## Phosphoinositide species in neural-specific (Sox1-Cre) Mboat7 knockout mouse cortex at embryonic day 13.5

A floxed allele of Mboat7, the acyltransferase that adds arachidonic acid to phosphatidylinositol, was deleted in the neuroepithelium with Sox1-Cre. Cortices of these neural-specific knockouts were compared with Sox1-Cre heterozygous floxed littermates at embryonic day 13.5. At this stage, the knockout cortex shows radial glial detachment and apoptosis. PI4P (listed as PIP) and PI(4,5)P2 (listed as PIP2) species were measured by supercritical fluid chromatography with tandem mass spectrometry.

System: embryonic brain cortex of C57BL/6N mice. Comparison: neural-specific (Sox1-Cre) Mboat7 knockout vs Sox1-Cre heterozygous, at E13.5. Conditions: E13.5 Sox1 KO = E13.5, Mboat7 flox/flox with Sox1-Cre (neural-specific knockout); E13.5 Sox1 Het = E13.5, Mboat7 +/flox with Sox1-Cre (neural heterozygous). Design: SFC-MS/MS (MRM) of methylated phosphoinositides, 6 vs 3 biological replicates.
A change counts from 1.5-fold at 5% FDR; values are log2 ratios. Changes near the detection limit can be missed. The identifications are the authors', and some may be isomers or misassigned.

Of 35 compounds compared, 23 were higher and 6 lower in “E13.5 Sox1 KO” than in “E13.5 Sox1 Het”.

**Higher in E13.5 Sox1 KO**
PIP2 32:1: +3.6, 6/6 agree, q=5e-12; PIP2 34:0: +3.2, 6/6 agree, q=6e-11; PIP2 34:1: +3.1, 6/6 agree, q=5e-12; PIP 34:0: +3.1, 6/6 agree, q=2e-11; PIP 34:1: +3.0, 6/6 agree, q=7e-09; PIP 34:2: +2.9, 6/6 agree, q=1e-10; PIP2 34:2: +2.9, 6/6 agree, q=9e-12; PIP2 40:7: +2.8, 6/6 agree, q=6e-11; PIP 40:7: +2.6, 6/6 agree, q=9e-10.
PIP2 38:6: +2.6, 6/6 agree, q=2e-09; PIP 40:6: +2.6, 6/6 agree, q=1e-09; PIP2 40:6: +2.6, 6/6 agree, q=4e-10; PIP2 36:1: +2.5, 6/6 agree, q=2e-11; PIP 36:1: +2.5, 6/6 agree, q=5e-10; PIP 38:6: +2.4, 6/6 agree, q=4e-08; PIP 36:2: +2.1, 6/6 agree, q=5e-08; PIP2 36:2: +2.1, 6/6 agree, q=9e-10; PIP2 40:4: +2.1, 6/6 agree, q=5e-10.
PIP 40:4: +2.1, 6/6 agree, q=3e-07; PIP2 40:3: +2.0, 6/6 agree, q=4e-10; PIP 40:3: +2.0, 6/6 agree, q=2e-08; PIP 40:5: +1.9, 6/6 agree, q=2e-08; PIP2 40:5: +1.8, 6/6 agree, q=7e-10.

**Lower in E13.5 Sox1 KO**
PIP2 38:5: -1.2, 6/6 agree, q=1e-07; PIP2 38:4: -1.0, 6/6 agree, q=3e-07; PIP2 38:3: -0.9, 6/6 agree, q=2e-06; PIP 38:5: -0.8, 6/6 agree, q=0.001; PIP 38:3: -0.8, 6/6 agree, q=0.0001; PIP 38:4: -0.7, 6/6 agree, q=0.0007.

As in the global knockout, phosphoinositides with saturated, monounsaturated or docosahexaenoate-type chains accumulate, and the 38:3 to 38:5 species, including arachidonoyl 38:4, decline in both PI4P and PI(4,5)P2. The rise in minor species such as PI(4,5)P2 32:1 is especially steep.